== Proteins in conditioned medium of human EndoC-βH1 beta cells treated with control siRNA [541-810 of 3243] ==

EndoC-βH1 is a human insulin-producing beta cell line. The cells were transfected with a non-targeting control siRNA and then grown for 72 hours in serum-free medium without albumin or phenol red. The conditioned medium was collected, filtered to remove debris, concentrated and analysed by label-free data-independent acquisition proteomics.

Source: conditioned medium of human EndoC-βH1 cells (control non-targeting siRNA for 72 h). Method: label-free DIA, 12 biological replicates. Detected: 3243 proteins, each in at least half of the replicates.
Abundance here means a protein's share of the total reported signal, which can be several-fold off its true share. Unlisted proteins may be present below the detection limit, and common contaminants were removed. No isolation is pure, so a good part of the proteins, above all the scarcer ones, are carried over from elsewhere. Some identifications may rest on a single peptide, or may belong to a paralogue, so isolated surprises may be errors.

541. SAE1 (SUMO-activating enzyme subunit 1) [Q9UBE0] | 0.034%, usual location: nucleus
542. HNRNPR (Heterogeneous nuclear ribonucleoprotein R) [O43390] | 0.034%, usual location: nucleus and microsome
543. AK1 (Adenylate kinase isoenzyme 1) [P00568] | 0.034%, usual location: cytoplasm
544. MOB1B (MOB kinase activator 1B) [Q7L9L4] | 0.034%, usual location: cytoplasm and nucleus
545. MAT2A (S-adenosylmethionine synthase isoform type-2) [P31153] | 0.034%
546. CDC5L (Cell division cycle 5-like protein) [Q99459] | 0.033%, usual location: nucleus and cytoplasm
547. TRAPPC3 (Trafficking protein particle complex subunit 3) [O43617] | 0.033%, usual location: Golgi and endoplasmic reticulum
548. SSB (Lupus La protein) [P05455] | 0.033%, usual location: nucleus
549. NPEPPS (Puromycin-sensitive aminopeptidase) [P55786] | 0.033%, usual location: cytoplasm and cytosol
550. HDGFL2 (Hepatoma-derived growth factor-related protein 2) [Q7Z4V5] | 0.033%, usual location: nucleus and cytoplasm
551. MACROH2A2 (Core histone macro-H2A.2) [Q9P0M6] | 0.033%, usual location: nucleus and chromosome
552. PPIH (Peptidyl-prolyl cis-trans isomerase H) [O43447] | 0.033%, usual location: nucleus and cytoplasm
553. PRPF19 (Pre-mRNA-processing factor 19) [Q9UMS4] | 0.033%, usual location: nucleus and nucleoplasm
554. LTA4H (Leukotriene A-4 hydrolase) [P09960] | 0.033%, usual location: cytoplasm
555. FTL (Ferritin light chain) [P02792] | 0.033%, usual location: cytoplasmic vesicle and autophagosome
556. SKP1 (S-phase kinase-associated protein 1) [P63208] | 0.033%
557. IQGAP1 (Ras GTPase-activating-like protein IQGAP1) [P46940] | 0.033%, usual location: cell membrane and nucleus
558. UGP2 (UTP--glucose-1-phosphate uridylyltransferase) [Q16851] | 0.032%, usual location: cytoplasm
559. TIMP1 (Metalloproteinase inhibitor 1) [P01033] | 0.032%, usual location: secreted
560. RPL38 (Large ribosomal subunit protein eL38) [P63173] | 0.032%, usual location: cytoplasm
561. HNRNPU (Heterogeneous nuclear ribonucleoprotein U) [Q00839] | 0.032%, usual location: nucleus and chromosome
562. ATP6V1C1 (V-type proton ATPase subunit C 1) [P21283] | 0.032%, usual location: cytoplasmic vesicle and secretory vesicle
563. SMC1A (Structural maintenance of chromosomes protein 1A) [Q14683] | 0.032%, usual location: nucleus and chromosome
564. RPA3 (Replication protein A 14 kDa subunit) [P35244] | 0.032%, usual location: nucleus
565. STX7 (Syntaxin-7) [O15400] | 0.032%, usual location: early endosome membrane
566. PRMT1 (Protein arginine N-methyltransferase 1) [Q99873] | 0.032%, usual location: nucleus and nucleoplasm
567. HNRNPH3 (Heterogeneous nuclear ribonucleoprotein H3) [P31942] | 0.032%, usual location: nucleus
568. ARPC3 (Actin-related protein 2/3 complex subunit 3) [O15145] | 0.032%, usual location: cytoplasm and cytoskeleton
569. DNPH1 (5-hydroxymethyl-dUMP N-hydrolase) [O43598] | 0.032%, usual location: cytoplasm and nucleus
570. PAGE5 (P antigen family member 5) [Q96GU1] | 0.032%
571. GSTK1 (Glutathione S-transferase kappa 1) [Q9Y2Q3] | 0.032%, usual location: peroxisome
572. MARCKSL1 (MARCKS-related protein) [P49006] | 0.032%, usual location: cytoplasm and cytoskeleton
573. UBFD1 (Ubiquitin domain-containing protein UBFD1) [O14562] | 0.032%
574. NUMA1 (Nuclear mitotic apparatus protein 1) [Q14980] | 0.032%, usual location: nucleus and nucleoplasm
575. LAMTOR3 (Ragulator complex protein LAMTOR3) [Q9UHA4] | 0.032%, usual location: late endosome membrane
576. XRN2 (5'-3' exoribonuclease 2) [Q9H0D6] | 0.032%, usual location: nucleus and nucleolus
577. PITHD1 (PITH domain-containing protein 1) [Q9GZP4] | 0.031%, usual location: cytoplasm
578. MYL6B (Myosin light chain 6B) [P14649] | 0.031%
579. CBX1 (Chromobox protein homolog 1) [P83916] | 0.031%, usual location: nucleus
580. CD44 (CD44 antigen) [P16070] | 0.031%, usual location: cell membrane and cell projection
581. PRKACA (cAMP-dependent protein kinase catalytic subunit alpha) [P17612] | 0.031%, usual location: cytoplasm and cell membrane
582. TADA2B (Transcriptional adapter 2-beta) [Q86TJ2] | 0.031%, usual location: nucleus
583. AP1G1 (AP-1 complex subunit gamma-1) [O43747] | 0.031%, usual location: Golgi and cytoplasmic vesicle
584. EIF4G1 (Eukaryotic translation initiation factor 4 gamma 1) [Q04637] | 0.031%, usual location: cytoplasm and nucleus
585. IDI1 (Isopentenyl-diphosphate Delta-isomerase 1) [Q13907] | 0.031%, usual location: peroxisome
586. AMPD2 (AMP deaminase 2) [Q01433] | 0.031%
587. HYOU1 (Hypoxia up-regulated protein 1) [Q9Y4L1] | 0.031%, usual location: endoplasmic reticulum
588. SELENOP (Selenoprotein P) [P49908] | 0.031%, usual location: secreted
589. OTUB1 (Ubiquitin thioesterase OTUB1) [Q96FW1] | 0.031%, usual location: cytoplasm
590. STX3 (Syntaxin-3) [Q13277] | 0.031%, usual location: apical cell membrane and nucleus
591. CAB39 (Calcium-binding protein 39) [Q9Y376] | 0.03%, usual location: cytoplasm
592. CBX3 (Chromobox protein homolog 3) [Q13185] | 0.03%, usual location: nucleus
593. MTPN (Myotrophin) [P58546] | 0.03%, usual location: cytoplasm and nucleus
594. DPY30 (Protein dpy-30 homolog) [Q9C005] | 0.03%, usual location: nucleus and Golgi
595. ST13 (Hsc70-interacting protein) [P50502] | 0.03%, usual location: cytoplasm
596. PDCD6IP (Programmed cell death 6-interacting protein) [Q8WUM4] | 0.03%, usual location: cytoplasm and cytosol
597. ZNF207 (BUB3-interacting and GLEBS motif-containing protein ZNF207) [O43670] | 0.03%, usual location: nucleus and chromosome
598. RPS4X (Small ribosomal subunit protein eS4, X isoform) [P62701] | 0.03%, usual location: cytoplasm and nucleus
599. ANXA6 (Annexin A6) [P08133] | 0.03%, usual location: cytoplasm and melanosome
600. ADAM10 (Disintegrin and metalloproteinase domain-containing protein 10) [O14672] | 0.03%, usual location: cell membrane and Golgi
601. GRIPAP1 (GRIP1-associated protein 1) [Q4V328] | 0.03%, usual location: early endosome membrane and recycling endosome membrane
602. KCTD12 (BTB/POZ domain-containing protein KCTD12) [Q96CX2] | 0.03%, usual location: presynaptic cell membrane and postsynaptic cell membrane
603. CALU (Calumenin) [O43852] | 0.03%, usual location: endoplasmic reticulum and Golgi
604. RPL5 (Large ribosomal subunit protein uL18) [P46777] | 0.03%, usual location: cytoplasm and nucleus
605. RUVBL2 (RuvB-like 2) [Q9Y230] | 0.03%, usual location: nucleus and nucleoplasm
606. ATP5PF (ATP synthase peripheral stalk subunit F6, mitochondrial) [P18859] | 0.03%, usual location: mitochondrion
607. CTBS (Di-N-acetylchitobiase) [Q01459] | 0.03%, usual location: lysosome
608. FN1 (Fibronectin) [P02751] | 0.029%, usual location: secreted and extracellular space
609. SST (Somatostatin) [P61278] | 0.029%, usual location: secreted
610. HYPK (Huntingtin-interacting protein K) [Q9NX55] | 0.029%, usual location: nucleus and cytoplasm
611. SND1 (Staphylococcal nuclease domain-containing protein 1) [Q7KZF4] | 0.029%, usual location: cytoplasm and nucleus
612. TOM1L1 (TOM1-like protein 1) [O75674] | 0.029%, usual location: Golgi and endosome membrane
613. SRRM2 (Serine/arginine repetitive matrix protein 2) [Q9UQ35] | 0.029%, usual location: nucleus
614. GPD1 (Glycerol-3-phosphate dehydrogenase [NAD(+)], cytoplasmic) [P21695] | 0.029%, usual location: cytoplasm
615. NUDT3 (Diphosphoinositol polyphosphate phosphohydrolase 1) [O95989] | 0.029%, usual location: cytoplasm and nucleus
616. PDE6D (Retinal rod rhodopsin-sensitive cGMP 3',5'-cyclic phosphodiesterase subunit delta) [O43924] | 0.029%, usual location: cytoplasm and cytosol
617. H1-0 (Histone H1.0) [P07305] | 0.029%, usual location: nucleus and chromosome
618. RPS18 (Small ribosomal subunit protein uS13) [P62269] | 0.029%, usual location: cytoplasm
619. HNRNPL (Heterogeneous nuclear ribonucleoprotein L) [P14866] | 0.029%, usual location: nucleus and nucleoplasm
620. RNPEP (Aminopeptidase B) [Q9H4A4] | 0.029%, usual location: secreted
621. PPP2CB (Serine/threonine-protein phosphatase 2A catalytic subunit beta isoform) [P62714] | 0.028%, usual location: cytoplasm and nucleus
622. ESD (S-formylglutathione hydrolase) [P10768] | 0.028%, usual location: cytoplasm and cytoplasmic vesicle
623. CFDP1 (Craniofacial development protein 1) [Q9UEE9] | 0.028%, usual location: chromosome and centromere
624. TOLLIP (Toll-interacting protein) [Q9H0E2] | 0.028%, usual location: cytoplasm and endosome
625. HMGN1 (Non-histone chromosomal protein HMG-14) [P05114] | 0.028%, usual location: nucleus and cytoplasm
626. ACTR2 (Actin-related protein 2) [P61160] | 0.028%, usual location: cytoplasm and cytoskeleton
627. PLS3 (Plastin-3) [P13797] | 0.028%, usual location: cytoplasm
628. TBCB (Tubulin-folding cofactor B) [Q99426] | 0.028%, usual location: cytoplasm and cytoskeleton
629. RAD23A (UV excision repair protein RAD23 homolog A) [P54725] | 0.028%, usual location: nucleus
630. MIEN1 (Migration and invasion enhancer 1) [Q9BRT3] | 0.028%, usual location: cytoplasm and cytosol
631. YBX1 (Y-box-binding protein 1) [P67809] | 0.028%, usual location: cytoplasm and nucleus
632. AK3 (GTP:AMP phosphotransferase AK3, mitochondrial) [Q9UIJ7] | 0.028%, usual location: mitochondrion
633. FAU (Ubiquitin-like FUBI-ribosomal protein eS30 fusion protein) [P62861] | 0.028%, usual location: cytoplasm and nucleus
634. C11orf54 (Ester hydrolase C11orf54) [Q9H0W9] | 0.028%, usual location: nucleus and cytoplasm
635. CAPRIN1 (Caprin-1) [Q14444] | 0.028%, usual location: cytoplasm and cytoplasmic ribonucleoprotein granule
636. SMARCC1 (SWI/SNF complex subunit SMARCC1) [Q92922] | 0.028%, usual location: nucleus and cytoplasm
637. EIF4H (Eukaryotic translation initiation factor 4H) [Q15056] | 0.028%, usual location: cytoplasm and perinuclear region
638. MIF (Macrophage migration inhibitory factor) [P14174] | 0.028%, usual location: secreted and cytoplasm
639. LAMP1 (Lysosome-associated membrane glycoprotein 1) [P11279] | 0.028%, usual location: lysosome and endosome membrane
640. DCPS (m7GpppX diphosphatase) [Q96C86] | 0.027%, usual location: cytoplasm and nucleus
641. CTTN (Src substrate cortactin) [Q14247] | 0.027%, usual location: cytoplasm and cytoskeleton
642. KTN1 (Kinectin) [Q86UP2] | 0.027%, usual location: endoplasmic reticulum
643. GTF3C3 (General transcription factor 3C polypeptide 3) [Q9Y5Q9] | 0.027%, usual location: nucleus
644. UFD1 (Ubiquitin recognition factor in ER-associated degradation protein 1) [Q92890] | 0.027%, usual location: nucleus and cytoplasm
645. SEPTIN11 (Septin-11) [Q9NVA2] | 0.027%, usual location: cytoplasm and cytoskeleton
646. FNBP1L (Formin-binding protein 1-like) [Q5T0N5] | 0.027%, usual location: cytoplasm and cytoskeleton
647. ATXN2L (Ataxin-2-like protein) [Q8WWM7] | 0.027%, usual location: membrane and cytoplasm
648. KPNB1 (Importin subunit beta-1) [Q14974] | 0.027%, usual location: cytoplasm and nucleus
649. TUBB2B (Tubulin beta-2B chain) [Q9BVA1] | 0.027%, usual location: cytoplasm and cytoskeleton
650. TARS1 (Threonine--tRNA ligase 1, cytoplasmic) [P26639] | 0.027%, usual location: cytoplasm
651. TIMM8A (Mitochondrial import inner membrane translocase subunit Tim8 A) [O60220] | 0.027%, usual location: mitochondrion
652. PGK2 (Phosphoglycerate kinase 2) [P07205] | 0.027%, usual location: cytoplasm
653. GATD3 (Glutamine amidotransferase-like class 1 domain-containing protein 3, mitochondrial) [P0DPI2] | 0.027%, usual location: mitochondrion
654. RPA1 (Replication protein A 70 kDa DNA-binding subunit) [P27694] | 0.027%, usual location: nucleus and pml body
655. MAN2B1 (Lysosomal alpha-mannosidase) [O00754] | 0.027%, usual location: lysosome
656. MIX23 (Protein MIX23) [Q4VC31] | 0.027%
657. CYCS (Cytochrome c) [P99999] | 0.027%, usual location: mitochondrion
658. IST1 (IST1 homolog) [P53990] | 0.027%, usual location: cytoplasmic vesicle and cytoplasm
659. UFC1 (Ubiquitin-fold modifier-conjugating enzyme 1) [Q9Y3C8] | 0.027%
660. JPT1 (Jupiter microtubule associated homolog 1) [Q9UK76] | 0.027%, usual location: nucleus and cytoplasm
661. EPB41L3 (Band 4.1-like protein 3) [Q9Y2J2] | 0.027%, usual location: cytoplasm and cytoskeleton
662. RPS11 (Small ribosomal subunit protein uS17) [P62280] | 0.027%, usual location: cytoplasm and nucleus
663. HNRNPF (Heterogeneous nuclear ribonucleoprotein F) [P52597] | 0.027%, usual location: nucleus and nucleoplasm
664. PSMA2 (Proteasome subunit alpha type-2) [P25787] | 0.027%, usual location: cytoplasm and nucleus
665. PTMA (Prothymosin alpha) [P06454] | 0.026%, usual location: nucleus
666. DYNC1I2 (Cytoplasmic dynein 1 intermediate chain 2) [Q13409] | 0.026%, usual location: cytoplasm and cytoskeleton
667. MINPP1 (Multiple inositol polyphosphate phosphatase 1) [Q9UNW1] | 0.026%, usual location: endoplasmic reticulum and secreted
668. MYEF2 (Myelin expression factor 2) [Q9P2K5] | 0.026%, usual location: nucleus
669. EPDR1 (Mammalian ependymin-related protein 1) [Q9UM22] | 0.026%, usual location: lysosome and secreted
670. TBCC (Tubulin-specific chaperone C) [Q15814] | 0.026%, usual location: cytoplasm
671. COPS4 (COP9 signalosome complex subunit 4) [Q9BT78] | 0.026%, usual location: cytoplasm and nucleus
672. ASAH1 (Acid ceramidase) [Q13510] | 0.026%, usual location: lysosome and secreted
673. LMAN2 (Vesicular integral-membrane protein VIP36) [Q12907] | 0.026%, usual location: endoplasmic reticulum and Golgi
674. CDV3 (Protein CDV3 homolog) [Q9UKY7] | 0.026%, usual location: cytoplasm
675. FKBP4 (Peptidyl-prolyl cis-trans isomerase FKBP4) [Q02790] | 0.026%, usual location: cytoplasm and cytosol
676. SEC23B (Protein transport protein Sec23B) [Q15437] | 0.026%, usual location: cytoplasmic vesicle and copii-coated vesicle membrane
677. CNPY2 (Protein canopy homolog 2) [Q9Y2B0] | 0.026%, usual location: endoplasmic reticulum
678. NIT1 (Deaminated glutathione amidase) [Q86X76] | 0.026%, usual location: mitochondrion and cytoplasm
679. SNRPD1 (Small nuclear ribonucleoprotein Sm D1) [P62314] | 0.026%, usual location: cytoplasm and cytosol
680. CHMP4B (Charged multivesicular body protein 4b) [Q9H444] | 0.026%, usual location: cytoplasm and cytosol
681. RBM45 (RNA-binding protein 45) [Q8IUH3] | 0.026%, usual location: cytoplasm and nucleus
682. RUVBL1 (RuvB-like 1) [Q9Y265] | 0.026%, usual location: nucleus and nucleoplasm
683. GGCT (Gamma-glutamylcyclotransferase) [O75223] | 0.026%
684. API5 (Apoptosis inhibitor 5) [Q9BZZ5] | 0.026%, usual location: nucleus and cytoplasm
685. H2AC20 (Histone H2A type 2-C) [Q16777] | 0.026%, usual location: nucleus and chromosome
686. NFATC2IP (NFATC2-interacting protein) [Q8NCF5] | 0.026%, usual location: nucleus and cytoplasm
687. ACYP1 (Acylphosphatase-1) [P07311] | 0.026%
688. UCHL3 (Ubiquitin carboxyl-terminal hydrolase isozyme L3) [P15374] | 0.026%, usual location: cytoplasm
689. DPP7 (Dipeptidyl peptidase 2) [Q9UHL4] | 0.026%, usual location: lysosome and cytoplasmic vesicle
690. PPME1 (Protein phosphatase methylesterase 1) [Q9Y570] | 0.026%
691. SNRNP70 (U1 small nuclear ribonucleoprotein 70 kDa) [P08621] | 0.025%, usual location: nucleus and nucleoplasm
692. ATP5F1A (ATP synthase F(1) complex subunit alpha, mitochondrial) [P25705] | 0.025%, usual location: mitochondrion and cell membrane
693. SF3B1 (Splicing factor 3B subunit 1) [O75533] | 0.025%, usual location: nucleus
694. PAFAH1B1 (Platelet-activating factor acetylhydrolase IB subunit beta) [P43034] | 0.025%, usual location: cytoplasm and cytoskeleton
695. WARS1 (Tryptophan--tRNA ligase, cytoplasmic) [P23381] | 0.025%, usual location: cytoplasm
696. EIF5 (Eukaryotic translation initiation factor 5) [P55010] | 0.025%, usual location: cytoplasm
697. CDH17 (Cadherin-17) [Q12864] | 0.025%, usual location: cell membrane
698. RCC1 (Regulator of chromosome condensation) [P18754] | 0.025%, usual location: nucleus and chromosome
699. CACNA2D1 (Voltage-dependent calcium channel subunit alpha-2/delta-1) [P54289] | 0.025%, usual location: membrane and cell membrane
700. PGP (Glycerol-3-phosphate phosphatase) [A6NDG6] | 0.025%
701. NEDD8 (Ubiquitin-like protein NEDD8) [Q15843] | 0.025%, usual location: nucleus
702. MVD (Diphosphomevalonate decarboxylase) [P53602] | 0.025%, usual location: cytoplasm
703. RAB7A (Ras-related protein Rab-7a) [P51149] | 0.025%, usual location: cytoplasmic vesicle and phagosome membrane
704. LAMTOR5 (Ragulator complex protein LAMTOR5) [O43504] | 0.025%, usual location: lysosome and cytoplasm
705. ELOB (Elongin-B) [Q15370] | 0.025%, usual location: nucleus
706. ULBP2 (UL16-binding protein 2) [Q9BZM5] | 0.025%, usual location: cell membrane and endoplasmic reticulum
707. COPA (Coatomer subunit alpha) [P53621] | 0.025%, usual location: cytoplasm and Golgi
708. DNPEP (Aspartyl aminopeptidase) [Q9ULA0] | 0.025%, usual location: cytoplasm
709. ERP44 (Endoplasmic reticulum resident protein 44) [Q9BS26] | 0.025%, usual location: endoplasmic reticulum
710. RPL9 (Large ribosomal subunit protein uL6) [P32969] | 0.025%, usual location: cytoplasm
711. FTH1 (Ferritin heavy chain) [P02794] | 0.024%, usual location: cytoplasm and lysosome
712. IDH2 (Isocitrate dehydrogenase [NADP], mitochondrial) [P48735] | 0.024%, usual location: mitochondrion
713. CLTB (Clathrin light chain B) [P09497] | 0.024%, usual location: cytoplasmic vesicle membrane and membrane
714. ATIC (Bifunctional purine biosynthesis protein ATIC) [P31939] | 0.024%, usual location: cytoplasm and cytosol
715. IFT25 (Intraflagellar transport protein 25 homolog) [Q9Y547] | 0.024%, usual location: cell projection and cilium
716. VEGFA (Vascular endothelial growth factor A, long form) [P15692] | 0.024%, usual location: cytoplasm and nucleus
717. CAPNS1 (Calpain small subunit 1) [P04632] | 0.024%, usual location: cytoplasm and cell membrane
718. EFHD2 (EF-hand domain-containing protein D2) [Q96C19] | 0.024%, usual location: membrane raft
719. GPS1 (COP9 signalosome complex subunit 1) [Q13098] | 0.024%, usual location: cytoplasm and nucleus
720. AP1M1 (AP-1 complex subunit mu-1) [Q9BXS5] | 0.024%, usual location: Golgi and cytoplasmic vesicle
721. DCUN1D1 (DCN1-like protein 1) [Q96GG9] | 0.024%, usual location: nucleus and cytoplasm
722. SORBS2 (Sorbin and SH3 domain-containing protein 2) [O94875] | 0.024%, usual location: cytoplasm and perinuclear region
723. GABARAPL2 (Gamma-aminobutyric acid receptor-associated protein-like 2) [P60520] | 0.024%, usual location: cytoplasmic vesicle and autophagosome
724. HAAO (3-hydroxyanthranilate 3,4-dioxygenase) [P46952] | 0.024%, usual location: cytoplasm and cytosol
725. DMAP1 (DNA methyltransferase 1-associated protein 1) [Q9NPF5] | 0.024%, usual location: nucleus and cytoplasm
726. RMDN1 (Regulator of microtubule dynamics protein 1) [Q96DB5] | 0.024%, usual location: cytoplasm and cytoskeleton
727. CTSD (Cathepsin D) [P07339] | 0.024%, usual location: lysosome and melanosome
728. CASK (Peripheral plasma membrane protein CASK) [O14936] | 0.024%, usual location: nucleus and cytoplasm
729. HSPH1 (Heat shock protein 105 kDa) [Q92598] | 0.023%, usual location: cytoplasm
730. SAFB2 (Scaffold attachment factor B2) [Q14151] | 0.023%, usual location: cytoplasm and nucleus
731. USP5 (Ubiquitin carboxyl-terminal hydrolase 5) [P45974] | 0.023%, usual location: cytoplasm and stress granule
732. MCRIP1 (Mapk-regulated corepressor-interacting protein 1) [C9JLW8] | 0.023%, usual location: nucleus and cytoplasm
733. CD2AP (CD2-associated protein) [Q9Y5K6] | 0.023%, usual location: cytoplasm and cytoskeleton
734. RPS3A (Small ribosomal subunit protein eS1) [P61247] | 0.023%, usual location: cytoplasm and nucleus
735. TIPRL (TIP41-like protein) [O75663] | 0.023%, usual location: cytoplasm
736. GNPDA2 (Glucosamine-6-phosphate deaminase 2) [Q8TDQ7] | 0.023%, usual location: cytoplasm
737. RAC1 (Ras-related C3 botulinum toxin substrate 1) [P63000] | 0.023%, usual location: cell membrane and melanosome
738. CLINT1 (Clathrin interactor 1) [Q14677] | 0.023%, usual location: cytoplasm and perinuclear region
739. EIF2S1 (Eukaryotic translation initiation factor 2 subunit 1) [P05198] | 0.023%, usual location: cytoplasm and stress granule
740. TCEA1 (Transcription elongation factor A protein 1) [P23193] | 0.023%, usual location: nucleus
741. NACA (Nascent polypeptide-associated complex subunit alpha, muscle-specific form) [E9PAV3] | 0.023%, usual location: cytoplasm and nucleus
742. DPYSL3 (Dihydropyrimidinase-related protein 3) [Q14195] | 0.023%, usual location: cytoplasm and cell projection
743. SCN9A (Sodium channel protein type 9 subunit alpha) [Q15858] | 0.023%, usual location: cell membrane and cell projection
744. COL4A2 (Collagen alpha-2(IV) chain) [P08572] | 0.023%, usual location: secreted and extracellular space
745. G3BP2 (Ras GTPase-activating protein-binding protein 2) [Q9UN86] | 0.023%, usual location: cytoplasm and stress granule
746. VPS26A (Vacuolar protein sorting-associated protein 26A) [O75436] | 0.023%, usual location: cytoplasm and endosome membrane
747. CADM1 (Cell adhesion molecule 1) [Q9BY67] | 0.023%, usual location: cell membrane and synapse
748. BNC2 (Zinc finger protein basonuclin-2) [Q6ZN30] | 0.023%, usual location: nucleus
749. DDX17 (Probable ATP-dependent RNA helicase DDX17) [Q92841] | 0.023%, usual location: nucleus and nucleolus
750. ALAD (Delta-aminolevulinic acid dehydratase) [P13716] | 0.022%, usual location: cytoplasm and cytosol
751. STK24 (Serine/threonine-protein kinase 24) [Q9Y6E0] | 0.022%, usual location: cytoplasm and nucleus
752. PBDC1 (Protein PBDC1) [Q9BVG4] | 0.022%
753. SF1 (Splicing factor 1) [Q15637] | 0.022%, usual location: nucleus
754. SDF4 (45 kDa calcium-binding protein) [Q9BRK5] | 0.022%, usual location: Golgi and cytoplasm
755. SEC13 (Protein SEC13 homolog) [P55735] | 0.022%, usual location: cytoplasmic vesicle and copii-coated vesicle membrane
756. RNH1 (Ribonuclease inhibitor) [P13489] | 0.022%, usual location: cytoplasm and nucleus
757. GSTM3 (Glutathione S-transferase Mu 3) [P21266] | 0.022%, usual location: cytoplasm
758. H1-10 (Histone H1.10) [Q92522] | 0.022%, usual location: nucleus and chromosome
759. SYP (Synaptophysin) [P08247] | 0.022%, usual location: cytoplasmic vesicle and secretory vesicle
760. ARF3/ARF1 (ADP-ribosylation factor 3) [P61204] | 0.022%, usual location: Golgi and cytoplasm
761. CPPED1 (Serine/threonine-protein phosphatase CPPED1) [Q9BRF8] | 0.022%, usual location: cytoplasm
762. FUCA2 (Plasma alpha-L-fucosidase) [Q9BTY2] | 0.022%, usual location: secreted
763. UBAP2L (Ubiquitin-associated protein 2-like) [Q14157] | 0.022%, usual location: nucleus and chromosome
764. TPR (Nucleoprotein TPR) [P12270] | 0.022%, usual location: nucleus and nuclear pore complex
765. RAB1B (Ras-related protein Rab-1B) [Q9H0U4] | 0.022%, usual location: cytoplasm and membrane
766. RPL30 (Large ribosomal subunit protein eL30) [P62888] | 0.022%, usual location: cytoplasm
767. MMP15 (Matrix metalloproteinase-15) [P51511] | 0.022%, usual location: membrane
768. ATP6V1B1 (V-type proton ATPase subunit B, kidney isoform) [P15313] | 0.022%, usual location: apical cell membrane and basolateral cell membrane
769. GLTP (Glycolipid transfer protein) [Q9NZD2] | 0.022%, usual location: cytoplasm
770. CLIC4 (Chloride intracellular channel protein 4) [Q9Y696] | 0.022%, usual location: cytoplasm and cytoskeleton
771. DNAJB11 (DnaJ homolog subfamily B member 11) [Q9UBS4] | 0.022%, usual location: endoplasmic reticulum
772. RPS19 (Small ribosomal subunit protein eS19) [P39019] | 0.022%, usual location: cytoplasm and nucleus
773. CHORDC1 (Cysteine and histidine-rich domain-containing protein 1) [Q9UHD1] | 0.022%
774. ELOC (Elongin-C) [Q15369] | 0.022%, usual location: nucleus
775. FAM50A (Protein FAM50A) [Q14320] | 0.022%, usual location: nucleus
776. G6PD (Glucose-6-phosphate 1-dehydrogenase) [P11413] | 0.022%, usual location: cytoplasm and cytosol
777. OLA1 (Obg-like ATPase 1) [Q9NTK5] | 0.022%, usual location: cytoplasm and nucleus
778. PLOD3 (Multifunctional procollagen lysine hydroxylase and glycosyltransferase LH3) [O60568] | 0.022%, usual location: rough endoplasmic reticulum and endoplasmic reticulum
779. GOLM1 (Golgi membrane protein 1) [Q8NBJ4] | 0.022%, usual location: Golgi
780. SRI (Sorcin) [P30626] | 0.022%, usual location: cytoplasm and sarcoplasmic reticulum membrane
781. FNIP1 (Folliculin-interacting protein 1) [Q8TF40] | 0.021%, usual location: lysosome and cytoplasm
782. TP53BP1 (TP53-binding protein 1) [Q12888] | 0.021%, usual location: nucleus and chromosome
783. PPP2R1A (Serine/threonine-protein phosphatase 2A 65 kDa regulatory subunit A alpha isoform) [P30153] | 0.021%, usual location: cytoplasm and nucleus
784. NPC2 (NPC intracellular cholesterol transporter 2) [P61916] | 0.021%, usual location: secreted and endoplasmic reticulum
785. PGM1 (Phosphoglucomutase-1) [P36871] | 0.021%, usual location: cytoplasm
786. DDX46 (Probable ATP-dependent RNA helicase DDX46) [Q7L014] | 0.021%, usual location: nucleus and cajal body
787. DAG1 (Dystroglycan 1) [Q14118] | 0.021%, usual location: secreted and extracellular space
788. WASL (Actin nucleation-promoting factor WASL) [O00401] | 0.021%, usual location: cytoplasm and cytoskeleton
789. CREB1 (Cyclic AMP-responsive element-binding protein 1) [P16220] | 0.021%, usual location: nucleus
790. PIN4 (Peptidyl-prolyl cis-trans isomerase NIMA-interacting 4) [Q9Y237] | 0.021%, usual location: nucleus and nucleolus
791. SEPTIN9 (Septin-9) [Q9UHD8] | 0.021%, usual location: cytoplasm and cytoskeleton
792. CPNE1 (Copine-1) [Q99829] | 0.021%, usual location: nucleus and cytoplasm
793. NDUFS4 (NADH dehydrogenase [ubiquinone] iron-sulfur protein 4, mitochondrial) [O43181] | 0.021%, usual location: mitochondrion
794. HEXB (Beta-hexosaminidase subunit beta) [P07686] | 0.021%, usual location: lysosome and cytoplasmic vesicle
795. AP3B1 (AP-3 complex subunit beta-1) [O00203] | 0.021%, usual location: cytoplasmic vesicle and clathrin-coated vesicle membrane
796. PSMB2 (Proteasome subunit beta type-2) [P49721] | 0.021%, usual location: cytoplasm and nucleus
797. DR1 (Protein Dr1) [Q01658] | 0.021%, usual location: nucleus
798. CSTF3 (Cleavage stimulation factor subunit 3) [Q12996] | 0.021%, usual location: nucleus
799. FAM98B (Protein FAM98B) [Q52LJ0] | 0.021%, usual location: nucleus and cytoplasm
800. SOD2 (Superoxide dismutase [Mn], mitochondrial) [P04179] | 0.021%, usual location: mitochondrion
801. RBM12 (RNA-binding protein 12) [Q9NTZ6] | 0.021%, usual location: nucleus
802. NCBP3 (Nuclear cap-binding protein subunit 3) [Q53F19] | 0.021%, usual location: nucleus and cytoplasm
803. MYH11 (Myosin-11) [P35749] | 0.021%, usual location: melanosome
804. CRIP2 (Cysteine-rich protein 2) [P52943] | 0.021%
805. GNB1 (Guanine nucleotide-binding protein G(I)/G(S)/G(T) subunit beta-1) [P62873] | 0.021%
806. PTS (6-pyruvoyl tetrahydrobiopterin synthase) [Q03393] | 0.021%
807. RPSA (Small ribosomal subunit protein uS2) [P08865] | 0.021%, usual location: cell membrane and cytoplasm
808. PDCD6 (Programmed cell death protein 6) [O75340] | 0.021%, usual location: endoplasmic reticulum and cytoplasmic vesicle
809. DCTD (Deoxycytidylate deaminase) [P32321] | 0.021%
810. MCTS1 (Malignant T-cell-amplified sequence 1) [Q9ULC4] | 0.021%, usual location: cytoplasm